== Mitochondrial import inner membrane translocase subunit Tim23 (Timm23), Rattus norvegicus [O35093] ==

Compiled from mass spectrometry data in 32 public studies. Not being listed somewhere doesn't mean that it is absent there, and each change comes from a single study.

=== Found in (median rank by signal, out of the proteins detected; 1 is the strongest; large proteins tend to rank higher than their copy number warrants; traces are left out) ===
* R28 cells  no. 1000 of 4200 (1 study)
* heart ventricle  no. 830 of 2100 (1 study)
* heart left ventricle  no. 1100 of 3300 (2 studies, 890 to 1400)
* cultured neuronal cells  no. 1800 of 6300 (1 study)
* heart  no. 1700 of 4100 (2 studies, 1300 to 2000)
* primitive heart tube  no. 2200 of 7100 (1 study)
* ovary  no. 1300 of 2400 (1 study)
* primary hepatocytes  no. 1300 of 2200 (1 study)
* right ventricle  no. 2100 of 5300 (1 study)
* INS-1E cells  no. 1500 of 2500 (1 study)
* atrial cardiomyocytes  no. 2000 of 4400 (1 study)
* heart primordium  no. 2600 of 7200 (1 study)
* left ventricle  no. 2300 of 5400 (1 study)
* INS-1 832/13 cells  no. 1800 of 3200 (1 study)
* kidney  no. 2700 of 7300 (3 studies, 1900 to 4000)
* RCS cells  no. 1900 of 3400 (1 study)
* kidney tubules  no. 2700 of 5900 (1 study)
* PC12 cells  no. 2200 of 3600 (1 study)
* submandibular gland  no. 2600 of 4700 (1 study)
* NR8383 cells  no. 3100 of 6000 (1 study)
* left atrium  no. 3000 of 5600 (1 study)
* cardiomyocytes  no. 3000 of 5500 (1 study)
* liver  no. 2500 of 3700 (4 studies, 1600 to 2700)
* spinal cord  no. 3400 of 6600 (3 studies, 1700 to 5000)
* right atrium  no. 3200 of 5700 (1 study)
* glomerulus  no. 3400 of 6200 (1 study)
* hippocampus  no. 4000 of 6400 (2 studies, 3000 to 5100)

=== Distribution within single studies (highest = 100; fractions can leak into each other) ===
* right ventricle 100, left ventricle 74, left atrium 36, right atrium 33

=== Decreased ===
* thapsigargin 200 nM (16 h) vs untreated — rat INS-1E insulinoma cells — 1.9x (n=2)
* thapsigargin 200 nM (24 h) vs untreated — rat INS-1E insulinoma cells — 1.7x (n=2)

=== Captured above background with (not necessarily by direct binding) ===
* PDE2A2-mCherry pull-down vs mCherry alone — RFP-Trap pull-downs from neonatal rat ventricular myocytes — quantified only in PDE2A2 bait (n=3)

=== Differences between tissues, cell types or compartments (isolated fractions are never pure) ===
* left atrium vs left ventricle — heart tissue of rats — 1.9x lower (n=3)
* right atrium vs right ventricle — heart tissue of rats — 2.6x lower (n=3)